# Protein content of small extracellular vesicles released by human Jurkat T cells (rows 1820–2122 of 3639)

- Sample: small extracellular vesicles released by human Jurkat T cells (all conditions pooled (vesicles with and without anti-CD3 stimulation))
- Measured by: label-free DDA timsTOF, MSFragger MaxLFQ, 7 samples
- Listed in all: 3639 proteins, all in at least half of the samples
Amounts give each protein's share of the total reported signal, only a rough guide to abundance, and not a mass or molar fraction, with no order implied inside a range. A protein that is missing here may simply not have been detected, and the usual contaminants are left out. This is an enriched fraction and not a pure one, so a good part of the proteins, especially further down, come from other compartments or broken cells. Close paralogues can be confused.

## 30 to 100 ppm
- ACSS2 – Acetyl-coenzyme A synthetase, cytoplasmic [Q9NR19]	known location: cytoplasm and cytosol
- ADD1 – Alpha-adducin [P35611]	known location: cytoplasm and cytoskeleton
- ADRM1 – Proteasomal ubiquitin receptor ADRM1 [Q16186]	known location: cytoplasm and nucleus
- AFDN – Afadin [P55196]	known location: cell junction and adherens junction
- AIP – AH receptor-interacting protein [O00170]	known location: cytoplasm
- AKR1A1 – Aldo-keto reductase family 1 member A1 [P14550]	known location: cytoplasm and cytosol
- ALCAM – CD166 antigen [Q13740]	known location: cell membrane and cell projection
- AMPD3 – AMP deaminase 3 [Q01432]
- AMY2A – Pancreatic alpha-amylase [P04746]	known location: secreted and extracellular space
- ANP32A – Acidic leucine-rich nuclear phosphoprotein 32 family member A [P39687]	known location: nucleus and cytoplasm
- ANXA4 – Annexin A4 [P09525]	known location: zymogen granule membrane
- AOC3 – Amine oxidase [copper-containing] 3 [Q16853]	known location: cell membrane
- AP1S1 – AP-1 complex subunit sigma-1A [P61966]	known location: Golgi and cytoplasmic vesicle membrane
- ARGLU1 – Arginine and glutamate-rich protein 1 [Q9NWB6]	known location: nucleus and chromosome
- ARL1 – ADP-ribosylation factor-like protein 1 [P40616]	known location: Golgi and membrane
- ARRB2 – Beta-arrestin-2 [P32121]	known location: cytoplasm and nucleus
- ATP2B1 – Plasma membrane calcium-transporting ATPase 1 [P20020]	known location: cell membrane and basolateral cell membrane
- ATP5F1A – ATP synthase F(1) complex subunit alpha, mitochondrial [P25705]	known location: mitochondrion and cell membrane
- ATXN2L – Ataxin-2-like protein [Q8WWM7]	known location: membrane and cytoplasm
- BAZ1B – Tyrosine-protein kinase BAZ1B [Q9UIG0]	known location: nucleus
- BCLAF1 – Bcl-2-associated transcription factor 1 [Q9NYF8]	known location: cytoplasm and nucleus
- BMP1 – Bone morphogenetic protein 1 [P13497]	known location: Golgi and secreted
- BOP1 – Ribosome biogenesis protein BOP1 [Q14137]	known location: nucleus and nucleolus
- BRD4 – Bromodomain-containing protein 4 [O60885]	known location: nucleus and chromosome
- BTN3A3 – Butyrophilin subfamily 3 member A3 [O00478]	known location: cell membrane
- C8orf33 – UPF0488 protein C8orf33 [Q9H7E9]
- CAMK4 – Calcium/calmodulin-dependent protein kinase type IV [Q16566]	known location: cytoplasm and nucleus
- CASP3 – Caspase-3 [P42574]	known location: cytoplasm
- CASP7 – Caspase-7 [P55210]	known location: cytoplasm and cytosol
- CASTOR2 – Cytosolic arginine sensor for mTORC1 subunit 2 [A6NHX0]	known location: cytoplasm and cytosol
- CBL – E3 ubiquitin-protein ligase CBL [P22681]	known location: cytoplasm and cell membrane
- CCDC93 – Coiled-coil domain-containing protein 93 [Q567U6]	known location: early endosome
- CCNK – Cyclin-K [O75909]	known location: nucleus
- CCNL1 – Cyclin-L1 [Q9UK58]	known location: nucleus and nucleoplasm
- CD1A – T-cell surface glycoprotein CD1a [P06126]	known location: cell membrane and membrane raft
- CD1E – T-cell surface glycoprotein CD1e, membrane-associated [P15812]	known location: Golgi and early endosome
- CD7 – T-cell antigen CD7 [P09564]	known location: membrane
- CELF2 – CUGBP Elav-like family member 2 [O95319]	known location: nucleus and cytoplasm
- CIB1 – Calcium and integrin-binding protein 1 [Q99828]	known location: membrane and cell membrane
- CINP – Cyclin-dependent kinase 2-interacting protein [Q9BW66]	known location: nucleus
- CKAP5 – Cytoskeleton-associated protein 5 [Q14008]	known location: cytoplasm and cytoskeleton
- CLCC1 – Chloride channel CLIC-like protein 1 [Q96S66]	known location: endoplasmic reticulum
- CMTM6 – CKLF-like MARVEL transmembrane domain-containing protein 6 [Q9NX76]	known location: cell membrane and early endosome membrane
- CNBP – CCHC-type zinc finger nucleic acid binding protein [P62633]	known location: nucleus and cytoplasm
- COG6 – Conserved oligomeric Golgi complex subunit 6 [Q9Y2V7]	known location: Golgi
- CRBN – Protein cereblon [Q96SW2]	known location: cytoplasm and nucleus
- CRIP1 – Cysteine-rich protein 1 [P50238]
- CRLF3 – Cytokine receptor-like factor 3 [Q8IUI8]	known location: cytoplasm
- CSNK1A1 – Casein kinase I isoform alpha [P48729]	known location: cytoplasm and cytoskeleton
- CSNK1G1 – Casein kinase I isoform gamma-1 [Q9HCP0]	known location: cytoplasm
- CSRP1 – Cysteine and glycine-rich protein 1 [P21291]	known location: nucleus
- CSTB – Cystatin-B [P04080]	known location: cytoplasm and nucleus
- CSTF2 – Cleavage stimulation factor subunit 2 [P33240]	known location: nucleus
- CTCF – Transcriptional repressor CTCF [P49711]	known location: nucleus and nucleoplasm
- CTDSPL2 – CTD small phosphatase-like protein 2 [Q05D32]
- CYB5R3 – NADH-cytochrome b5 reductase 3 [P00387]	known location: endoplasmic reticulum and mitochondrion
- DAAM1 – Disheveled-associated activator of morphogenesis 1 [Q9Y4D1]	known location: cytoplasm and cytoskeleton
- DCAF11 – DDB1- and CUL4-associated factor 11 [Q8TEB1]
- DDX39A – ATP-dependent RNA helicase DDX39A [O00148]	known location: nucleus and cytoplasm
- DHX8 – ATP-dependent RNA helicase DHX8 [Q14562]	known location: nucleus
- DIP2C – Disco-interacting protein 2 homolog C [Q9Y2E4]
- DNAJB11 – DnaJ homolog subfamily B member 11 [Q9UBS4]	known location: endoplasmic reticulum
- DNAJC9 – DnaJ homolog subfamily C member 9 [Q8WXX5]	known location: nucleus and cytoplasm
- DNM3 – Dynamin-3 [Q9UQ16]	known location: cytoplasm and cytoskeleton
- DSG2 – Desmoglein-2 [Q14126]	known location: cell membrane and cell junction
- DSP – Desmoplakin [P15924]	known location: cell junction and desmosome
- DTX1 – E3 ubiquitin-protein ligase DTX1 [Q86Y01]	known location: cytoplasm and nucleus
- EBNA1BP2 – Probable rRNA-processing protein EBP2 [Q99848]	known location: nucleus and nucleolus
- ECE1 – Endothelin-converting enzyme 1 [P42892]	known location: cell membrane
- EIF2B5 – Translation initiation factor eIF2B subunit epsilon [Q13144]	known location: cytoplasm and cytosol
- ELP2 – Elongator complex protein 2 [Q6IA86]	known location: cytoplasm and nucleus
- ELP3 – Elongator complex protein 3 [Q9H9T3]	known location: cytoplasm and nucleus
- ESYT1 – Extended synaptotagmin-1 [Q9BSJ8]	known location: endoplasmic reticulum and cell membrane
- EXOC6B – Exocyst complex component 6B [Q9Y2D4]
- EXOSC10 – Exosome complex component 10 [Q01780]	known location: cytoplasm and nucleus
- EXOSC5 – Exosome complex component RRP46 [Q9NQT4]	known location: nucleus and nucleolus
- EXOSC8 – Exosome complex component RRP43 [Q96B26]	known location: cytoplasm and nucleus
- EZH2 – Histone-lysine N-methyltransferase EZH2 [Q15910]	known location: nucleus
- FAM234A – Protein FAM234A [Q9H0X4]	known location: membrane
- FAM234B – Protein FAM234B [A2RU67]	known location: membrane and Golgi
- FKBP3 – Peptidyl-prolyl cis-trans isomerase FKBP3 [Q00688]	known location: nucleus
- FKBP5 – Peptidyl-prolyl cis-trans isomerase FKBP5 [Q13451]	known location: cytoplasm and nucleus
- FLYWCH1 – FLYWCH-type zinc finger-containing protein 1 [Q4VC44]	known location: nucleus and chromosome
- FN1 – Fibronectin [P02751]	known location: secreted and extracellular space
- FNTB – Protein farnesyltransferase subunit beta [P49356]
- FRG1 – Protein FRG1 [Q14331]	known location: nucleus and cajal body
- FTH1 – Ferritin heavy chain [P02794]	known location: cytoplasm and lysosome
- FXR1 – RNA-binding protein FXR1 [P51114]	known location: cytoplasm and cytoplasmic ribonucleoprotein granule
- GAK – Cyclin-G-associated kinase [O14976]	known location: cytoplasm and perinuclear region
- GAPDHS – Glyceraldehyde-3-phosphate dehydrogenase, testis-specific [O14556]	known location: cytoplasm
- GINS1 – DNA replication complex GINS protein PSF1 [Q14691]	known location: nucleus and chromosome
- GIPC1 – PDZ domain-containing protein GIPC1 [O14908]	known location: cytoplasm and membrane
- GIT1 – ARF GTPase-activating protein GIT1 [Q9Y2X7]	known location: cytoplasm and synapse
- GMPR2 – GMP reductase 2 [Q9P2T1]
- GPC2 – Glypican-2 [Q8N158]	known location: cell membrane and secreted
- GRK3 – G protein-coupled receptor kinase 3 [P35626]	known location: postsynapse and presynapse
- GSPT2 – Eukaryotic peptide chain release factor GTP-binding subunit ERF3B [Q8IYD1]	known location: cytoplasm
- GSTM3 – Glutathione S-transferase Mu 3 [P21266]	known location: cytoplasm
- GSTZ1 – Maleylacetoacetate isomerase [O43708]	known location: cytoplasm
- GTPBP1 – GTP-binding protein 1 [O00178]	known location: cytoplasm
- H1-6 – Histone H1t [P22492]	known location: nucleus and chromosome
- HCLS1 – Hematopoietic lineage cell-specific protein [P14317]	known location: membrane and cytoplasm
- HIRIP3 – HIRA-interacting protein 3 [Q9BW71]	known location: nucleus
- HK2 – Hexokinase-2 [P52789]	known location: mitochondrion and cytoplasm
- HLA-H – Putative HLA class I histocompatibility antigen, alpha chain H [P01893]	known location: cell membrane
- HLTF – Helicase-like transcription factor [Q14527]	known location: cytoplasm and nucleus
- HMCES – Abasic site processing protein HMCES [Q96FZ2]	known location: chromosome
- HMGN1 – Non-histone chromosomal protein HMG-14 [P05114]	known location: nucleus and cytoplasm
- HSPA5 – Endoplasmic reticulum chaperone BiP [P11021]	known location: endoplasmic reticulum and melanosome
- IFITM1 – Interferon-induced transmembrane protein 1 [P13164]	known location: cell membrane and lysosome
- IFNGR1 – Interferon gamma receptor 1 [P15260]	known location: cell membrane
- IMPA1 – Inositol monophosphatase 1 [P29218]	known location: cytoplasm
- INTS3 – Integrator complex subunit 3 [Q68E01]	known location: nucleus and cytoplasm
- INTS5 – Integrator complex subunit 5 [Q6P9B9]	known location: nucleus and cytoplasm
- IPO9 – Importin-9 [Q96P70]	known location: cytoplasm and nucleus
- JUP – Junction plakoglobin [P14923]	known location: cell junction and adherens junction
- KCNA3 – Potassium voltage-gated channel subfamily A member 3 [P22001]	known location: cell membrane and cytoplasm
- KIF15 – Kinesin-like protein KIF15 [Q9NS87]	known location: cytoplasm and cytoskeleton
- KIFBP – KIF-binding protein [Q96EK5]	known location: cytoplasm and cytoskeleton
- LAMTOR4 – Ragulator complex protein LAMTOR4 [Q0VGL1]	known location: lysosome
- LIG1 – DNA ligase 1 [P18858]	known location: nucleus
- LIME1 – Lck-interacting transmembrane adapter 1 [Q9H400]	known location: cell membrane
- LMNB1 – Lamin-B1 [P20700]	known location: nucleus
- LRRC40 – Leucine-rich repeat-containing protein 40 [Q9H9A6]
- LRSAM1 – E3 ubiquitin-protein ligase LRSAM1 [Q6UWE0]	known location: cytoplasm
- MAEA – E3 ubiquitin-protein transferase MAEA [Q7L5Y9]	known location: cytoplasm and nucleus
- MAP4K5 – Mitogen-activated protein kinase kinase kinase kinase 5 [Q9Y4K4]	known location: cytoplasm
- MAPKAPK3 – MAP kinase-activated protein kinase 3 [Q16644]	known location: nucleus and cytoplasm
- MARK2 – Serine/threonine-protein kinase MARK2 [Q7KZI7]	known location: cell membrane and cytoplasm
- MBD2 – Methyl-CpG-binding domain protein 2 [Q9UBB5]	known location: nucleus and chromosome
- MBD3 – Methyl-CpG-binding domain protein 3 [O95983]	known location: nucleus and chromosome
- MBLAC2 – Acyl-coenzyme A thioesterase MBLAC2 [Q68D91]	known location: endoplasmic reticulum and cell membrane
- MBTPS1 – Membrane-bound transcription factor site-1 protease [Q14703]	known location: endoplasmic reticulum and Golgi
- MED14 – Mediator of RNA polymerase II transcription subunit 14 [O60244]	known location: nucleus
- MED27 – Mediator of RNA polymerase II transcription subunit 27 [Q6P2C8]	known location: nucleus
- METAP1 – Methionine aminopeptidase 1 [P53582]	known location: cytoplasm
- METAP2 – Methionine aminopeptidase 2 [P50579]	known location: cytoplasm
- METTL5 – rRNA N(6)-adenosine-methyltransferase METTL5 [Q9NRN9]	known location: nucleus and presynapse
- MFNG – Beta-1,3-N-acetylglucosaminyltransferase manic fringe [O00587]	known location: Golgi
- MGAT4A – Alpha-1,3-mannosyl-glycoprotein 4-beta-N-acetylglucosaminyltransferase A [Q9UM21]	known location: Golgi and secreted
- MORF4L1 – Mortality factor 4-like protein 1 [Q9UBU8]	known location: nucleus
- MPG – DNA-3-methyladenine glycosylase [P29372]	known location: cytoplasm and mitochondrion
- MSANTD2 – Myb/SANT-like DNA-binding domain-containing protein 2 [Q6P1R3]
- MSTO1 – Protein misato homolog 1 [Q9BUK6]	known location: mitochondrion and cytoplasm
- MTA3 – Metastasis-associated protein MTA3 [Q9BTC8]	known location: nucleus and cytoplasm
- N4BP1 – NEDD4-binding protein 1 [O75113]	known location: cytoplasm and cytosol
- NAE1 – NEDD8-activating enzyme E1 regulatory subunit [Q13564]	known location: cell membrane
- NASP – Nuclear autoantigenic sperm protein [P49321]	known location: cytoplasm and nucleus
- NCAPH – Condensin complex subunit 2 [Q15003]	known location: nucleus and cytoplasm
- NCBP2 – Nuclear cap-binding protein subunit 2 [P52298]	known location: nucleus and cytoplasm
- NCK1 – SH2/SH3 adapter protein NCK1 [P16333]	known location: cytoplasm and endoplasmic reticulum
- NELFCD – Negative elongation factor C/D [Q8IXH7]	known location: nucleus
- NFKB1 – Nuclear factor NF-kappa-B p105 subunit [P19838]	known location: cytoplasm and nucleus
- NMRAL1 – NmrA-like family domain-containing protein 1 [Q9HBL8]	known location: cytoplasm and perinuclear region
- NOL6 – Nucleolar protein 6 [Q9H6R4]	known location: nucleus and nucleolus
- NPM3 – Nucleoplasmin-3 [O75607]	known location: nucleus and nucleolus
- NTPCR – Cancer-related nucleoside-triphosphatase [Q9BSD7]
- NUBP2 – Cytosolic Fe-S cluster assembly factor NUBP2 [Q9Y5Y2]	known location: nucleus and cytoplasm
- NUDT1 – Oxidized purine nucleoside triphosphate hydrolase [P36639]	known location: cytoplasm and cytosol
- NUP205 – Nuclear pore complex protein Nup205 [Q92621]	known location: nucleus and nuclear pore complex
- NUP37 – Nucleoporin Nup37 [Q8NFH4]	known location: chromosome and centromere
- NUP98 – Nuclear pore complex protein Nup98-Nup96 [P52948]	known location: nucleus and nuclear pore complex
- OAS3 – 2'-5'-oligoadenylate synthase 3 [Q9Y6K5]	known location: cytoplasm and nucleus
- OSBPL11 – Oxysterol-binding protein-related protein 11 [Q9BXB4]	known location: late endosome membrane and Golgi
- OSBPL9 – Oxysterol-binding protein-related protein 9 [Q96SU4]	known location: late endosome membrane and Golgi
- OTULIN – Ubiquitin thioesterase otulin [Q96BN8]	known location: cytoplasm
- P3H1 – Prolyl 3-hydroxylase 1 [Q32P28]	known location: endoplasmic reticulum and secreted
- PAF1 – RNA polymerase II-associated factor 1 homolog [Q8N7H5]	known location: nucleus
- PAFAH1B2 – Platelet-activating factor acetylhydrolase IB subunit alpha2 [P68402]	known location: cytoplasm
- PAG1 – Phosphoprotein associated with glycosphingolipid-enriched microdomains 1 [Q9NWQ8]	known location: cell membrane
- PARD3 – Partitioning defective 3 homolog [Q8TEW0]	known location: cytoplasm and endomembrane system
- PAXBP1 – PAX3- and PAX7-binding protein 1 [Q9Y5B6]	known location: nucleus
- PDCD4 – Programmed cell death protein 4 [Q53EL6]	known location: nucleus and cytoplasm
- PDIA4 – Protein disulfide-isomerase A4 [P13667]	known location: endoplasmic reticulum and melanosome
- PDLIM1 – PDZ and LIM domain protein 1 [O00151]	known location: cytoplasm and cytoskeleton
- PFDN2 – Prefoldin subunit 2 [Q9UHV9]	known location: nucleus and cytoplasm
- PGK2 – Phosphoglycerate kinase 2 [P07205]	known location: cytoplasm
- PHKB – Phosphorylase b kinase regulatory subunit beta [Q93100]	known location: cell membrane
- PHPT1 – 14 kDa phosphohistidine phosphatase [Q9NRX4]	known location: cytoplasm
- PI4KA – Phosphatidylinositol 4-kinase alpha [P42356]	known location: cytoplasm and cell membrane
- PITRM1 – Presequence protease, mitochondrial [Q5JRX3]	known location: mitochondrion
- PLCL2 – Inactive phospholipase C-like protein 2 [Q9UPR0]	known location: cytoplasm
- PLEKHA7 – Pleckstrin homology domain-containing family A member 7 [Q6IQ23]	known location: cell junction and adherens junction
- PLEKHB2 – Pleckstrin homology domain-containing family B member 2 [Q96CS7]	known location: recycling endosome membrane
- PLEKHF1 – Pleckstrin homology domain-containing family F member 1 [Q96S99]	known location: nucleus and cytoplasm
- PLPBP – Pyridoxal phosphate homeostasis protein [O94903]
- PMM2 – Phosphomannomutase 2 [O15305]	known location: cytoplasm
- PMPCA – Mitochondrial-processing peptidase subunit alpha [Q10713]	known location: mitochondrion
- PMVK – Phosphomevalonate kinase [Q15126]	known location: cytoplasm and cytosol
- PNN – Pinin [Q9H307]	known location: nucleus and cell junction
- POLR2H – DNA-directed RNA polymerases I, II, and III subunit RPABC3 [P52434]	known location: nucleus and nucleolus
- POLR3B – DNA-directed RNA polymerase III subunit RPC2 [Q9NW08]	known location: nucleus and cytoplasm
- POP5 – Ribonuclease P/MRP protein subunit POP5 [Q969H6]	known location: nucleus and nucleolus
- PPIL1 – Peptidyl-prolyl cis-trans isomerase-like 1 [Q9Y3C6]	known location: nucleus
- PPP2R5C – Serine/threonine-protein phosphatase 2A 56 kDa regulatory subunit gamma isoform [Q13362]	known location: nucleus and chromosome
- PRIM2 – DNA primase large subunit [P49643]
- PRKCB – Protein kinase C beta type [P05771]	known location: cytoplasm and nucleus
- PRKRA – Interferon-inducible double-stranded RNA-dependent protein kinase activator A [O75569]	known location: cytoplasm and perinuclear region
- PRMT3 – Protein arginine N-methyltransferase 3 [O60678]	known location: cytoplasm and cytosol
- PRPF3 – U4/U6 small nuclear ribonucleoprotein Prp3 [O43395]	known location: nucleus
- PRPF38A – Pre-mRNA-splicing factor 38A [Q8NAV1]	known location: nucleus
- PSEN1 – Presenilin-1 [P49768]	known location: endoplasmic reticulum and Golgi
- PSME3IP1 – PSME3-interacting protein [Q9GZU8]	known location: nucleus
- PTPN11 – Tyrosine-protein phosphatase non-receptor type 11 [Q06124]	known location: cytoplasm and nucleus
- PTPN7 – Tyrosine-protein phosphatase non-receptor type 7 [P35236]	known location: cytoplasm and cytoskeleton
- PTPRE – Receptor-type tyrosine-protein phosphatase epsilon [P23469]	known location: cell membrane and cytoplasm
- PTPRS – Receptor-type tyrosine-protein phosphatase S [Q13332]	known location: cell membrane and cell projection
- PUS7 – Pseudouridylate synthase 7 homolog [Q96PZ0]	known location: nucleus
- PXK – PX domain-containing protein kinase-like protein [Q7Z7A4]	known location: cytoplasm and cell membrane
- RAB23 – Ras-related protein Rab-23 [Q9ULC3]	known location: cell membrane and cytoplasm
- RAB2B – Ras-related protein Rab-2B [Q8WUD1]	known location: cell membrane and endoplasmic reticulum
- RAB4B – Ras-related protein Rab-4B [P61018]	known location: cell membrane and early endosome membrane
- RACGAP1 – Rac GTPase-activating protein 1 [Q9H0H5]	known location: nucleus and cytoplasm
- RAD1 – Cell cycle checkpoint protein RAD1 [O60671]	known location: nucleus
- RALB – Ras-related protein Ral-B [P11234]	known location: cell membrane and midbody
- RASA3 – Ras GTPase-activating protein 3 [Q14644]	known location: cell membrane
- RBM25 – RNA-binding protein 25 [P49756]	known location: nucleus and cytoplasm
- RBX1 – E3 ubiquitin-protein ligase RBX1 [P62877]	known location: cytoplasm and nucleus
- RCL1 – RNA 3'-terminal phosphate cyclase-like protein [Q9Y2P8]	known location: nucleus and nucleolus
- RFC1 – Replication factor C subunit 1 [P35251]	known location: nucleus
- RGS19 – Regulator of G-protein signaling 19 [P49795]	known location: membrane
- RMC1 – Regulator of MON1-CCZ1 complex [Q96DM3]	known location: lysosome and late endosome membrane
- RO60 – RNA-binding protein RO60 [P10155]	known location: cytoplasm
- ROCK2 – Rho-associated protein kinase 2 [O75116]	known location: cytoplasm and cell membrane
- RPL26L1 – Ribosomal protein uL24-like [Q9UNX3]
- RPLP1 – Large ribosomal subunit protein P1 [P05386]
- RRAS – Ras-related protein R-Ras [P10301]	known location: cell membrane
- RRP12 – RRP12-like protein [Q5JTH9]	known location: nucleus and nucleolus
- RSPRY1 – RING finger and SPRY domain-containing protein 1 [Q96DX4]	known location: secreted
- RSU1 – Ras suppressor protein 1 [Q15404]
- RTRAF – RNA transcription, translation and transport factor protein [Q9Y224]	known location: nucleus and cytoplasm
- SAAL1 – Protein SAAL1 [Q96ER3]	known location: nucleus
- SAFB – Scaffold attachment factor B1 [Q15424]	known location: nucleus
- SAMD9 – Sterile alpha motif domain-containing protein 9 [Q5K651]	known location: cytoplasm
- SBF1 – Myotubularin-related protein 5 [O95248]	known location: cytoplasm and perinuclear region
- SCAF4 – SR-related and CTD-associated factor 4 [O95104]	known location: nucleus
- SEC24B – Protein transport protein Sec24B [O95487]	known location: cytoplasmic vesicle and copii-coated vesicle membrane
- SERBP1 – SERPINE1 mRNA-binding protein 1 [Q8NC51]	known location: cytoplasm and nucleus
- SETD3 – Actin-histidine N-methyltransferase [Q86TU7]	known location: cytoplasm and nucleus
- SH2D3C – SH2 domain-containing protein 3C [Q8N5H7]	known location: cytoplasm and cell membrane
- SH3KBP1 – SH3 domain-containing kinase-binding protein 1 [Q96B97]	known location: cytoplasm and cytoskeleton
- SHPK – Sedoheptulokinase [Q9UHJ6]	known location: cytoplasm
- SLC19A1 – Reduced folate transporter [P41440]	known location: cell membrane and apical cell membrane
- SLC31A1 – High affinity copper uptake protein 1 [O15431]	known location: cell membrane and early endosome membrane
- SLC35B2 – Adenosine 3'-phospho 5'-phosphosulfate transporter 1 [Q8TB61]	known location: Golgi
- SLC4A7 – Sodium bicarbonate cotransporter 3 [Q9Y6M7]	known location: basolateral cell membrane and apical cell membrane
- SLC5A3 – Sodium/myo-inositol cotransporter [P53794]	known location: apical cell membrane and basolateral cell membrane
- SLC7A6 – Y+L amino acid transporter 2 [Q92536]	known location: cell membrane
- SLK – STE20-like serine/threonine-protein kinase [Q9H2G2]	known location: cytoplasm
- SMYD3 – Histone-lysine N-methyltransferase SMYD3 [Q9H7B4]	known location: cytoplasm and nucleus
- SNTB2 – Beta-2-syntrophin [Q13425]	known location: membrane and cytoplasmic vesicle
- SNX18 – Sorting nexin-18 [Q96RF0]	known location: endomembrane system and endosome membrane
- SNX27 – Sorting nexin-27 [Q96L92]	known location: early endosome membrane and cytoplasm
- SRP19 – Signal recognition particle 19 kDa protein [P09132]	known location: cytoplasm and nucleus
- SRSF5 – Serine/arginine-rich splicing factor 5 [Q13243]	known location: nucleus
- STAMBP – STAM-binding protein [O95630]	known location: nucleus and membrane
- STAT6 – Signal transducer and activator of transcription 6 [P42226]	known location: cytoplasm and nucleus
- STK38 – Serine/threonine-protein kinase 38 [Q15208]	known location: nucleus and cytoplasm
- STX12 – Syntaxin-12 [Q86Y82]	known location: endosome membrane and Golgi
- STX7 – Syntaxin-7 [O15400]	known location: early endosome membrane
- STXBP1 – Syntaxin-binding protein 1 [P61764]	known location: cytoplasm and cytosol
- SUPT4H1 – Transcription elongation factor SPT4 [P63272]	known location: nucleus
- SV2A – Synaptic vesicle glycoprotein 2A [Q7L0J3]	known location: presynapse and cytoplasmic vesicle
- SVIP – Small VCP/p97-interacting protein [Q8NHG7]	known location: membrane and smooth endoplasmic reticulum membrane
- TAF9 – Transcription initiation factor TFIID subunit 9 [Q16594]	known location: nucleus
- TBL3 – Transducin beta-like protein 3 [Q12788]	known location: nucleus and nucleolus
- THUMPD3 – tRNA (guanine(6)-N(2))-methyltransferase THUMP3 [Q9BV44]	known location: cytoplasm
- TIPRL – TIP41-like protein [O75663]	known location: cytoplasm
- TK1 – Thymidine kinase, cytosolic [P04183]	known location: cytoplasm
- TMED10 – Transmembrane emp24 domain-containing protein 10 [P49755]	known location: endoplasmic reticulum and Golgi
- TMEM102 – Transmembrane protein 102 [Q8N9M5]	known location: cell membrane
- TMEM109 – Voltage-gated monoatomic cation channel TMEM109 [Q9BVC6]	known location: nucleus and endoplasmic reticulum
- TOMM34 – Mitochondrial import receptor subunit TOM34 [Q15785]	known location: cytoplasm and mitochondrion
- TPR – Nucleoprotein TPR [P12270]	known location: nucleus and nuclear pore complex
- TRAPPC11 – Trafficking protein particle complex subunit 11 [Q7Z392]	known location: Golgi
- TRAPPC12 – Trafficking protein particle complex subunit 12 [Q8WVT3]	known location: endoplasmic reticulum and nucleus
- TRAPPC2L – Trafficking protein particle complex subunit 2-like protein [Q9UL33]	known location: cytoplasm and perinuclear region
- TRAPPC8 – Trafficking protein particle complex subunit 8 [Q9Y2L5]	known location: Golgi
- TRAPPC9 – Trafficking protein particle complex subunit 9 [Q96Q05]	known location: Golgi and endoplasmic reticulum
- TRIM32 – E3 ubiquitin-protein ligase TRIM32 [Q13049]	known location: cytoplasm and mitochondrion
- TRIP13 – Pachytene checkpoint protein 2 homolog [Q15645]
- TSPAN3 – Tetraspanin-3 [O60637]	known location: membrane
- TSPAN33 – Tetraspanin-33 [Q86UF1]	known location: cell membrane and cell junction
- TTC27 – Tetratricopeptide repeat protein 27 [Q6P3X3]
- TXNDC9 – Thioredoxin domain-containing protein 9 [O14530]	known location: cytoplasm and nucleus
- UBA5 – Ubiquitin-like modifier-activating enzyme 5 [Q9GZZ9]	known location: cytoplasm and nucleus
- UBE2I – SUMO-conjugating enzyme UBC9 [P63279]	known location: nucleus and cytoplasm
- UBE4B – Ubiquitin conjugation factor E4 B [O95155]	known location: cytoplasm and nucleus
- UGP2 – UTP--glucose-1-phosphate uridylyltransferase [Q16851]	known location: cytoplasm
- UNC13D – Protein unc-13 homolog D [Q70J99]	known location: cytoplasm and membrane
- USP22 – Ubiquitin carboxyl-terminal hydrolase 22 [Q9UPT9]	known location: nucleus and cytoplasm
- UXS1 – UDP-glucuronic acid decarboxylase 1 [Q8NBZ7]	known location: Golgi
- VAPA – Vesicle-associated membrane protein-associated protein A [Q9P0L0]	known location: endoplasmic reticulum and cell membrane
- VPS13C – Intermembrane lipid transfer protein VPS13C [Q709C8]	known location: mitochondrion and lipid droplet
- VPS26A – Vacuolar protein sorting-associated protein 26A [O75436]	known location: cytoplasm and endosome membrane
- VPS33B – Vacuolar protein sorting-associated protein 33B [Q9H267]	known location: late endosome membrane and lysosome
- VWA3B – von Willebrand factor A domain-containing protein 3B [Q502W6]	known location: cytoplasm
- WRAP53 – Telomerase Cajal body protein 1 [Q9BUR4]	known location: nucleus and cajal body
- XPO4 – Exportin-4 [Q9C0E2]	known location: cytoplasm and nucleus
- YPEL5 – Protein yippee-like 5 [P62699]	known location: nucleus and cytoplasm
- YTHDC2 – 3'-5' RNA helicase YTHDC2 [Q9H6S0]	known location: cytoplasm and perinuclear region
- YTHDF1 – YTH domain-containing family protein 1 [Q9BYJ9]	known location: cytoplasm and p-body
- ZNF326 – DBIRD complex subunit ZNF326 [Q5BKZ1]	known location: nucleus